Title: Gallus gallus akr (Aldo-keto reductase)

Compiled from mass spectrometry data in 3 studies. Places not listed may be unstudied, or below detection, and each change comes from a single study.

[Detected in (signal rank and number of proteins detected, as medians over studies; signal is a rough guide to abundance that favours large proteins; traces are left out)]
- embryonic fibroblasts: rank 62 of 2300 (1 study)
- chondrogenic micromass culture: rank 3500 of 5900 (1 study)
- bursa of Fabricius (Gallus gallus with Reticuloendotheliosis virus): rank 3700 of 5600 (1 study)

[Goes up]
- day 15 vs day 1 of chondrogenic culture [chondrogenic micromass cultures from chicken embryonic limb bud chondroprogenitor cells]: 64-fold (n=3)
- day 6 vs day 1 of chondrogenic culture [chondrogenic micromass cultures from chicken embryonic limb bud chondroprogenitor cells]: 19-fold (n=3)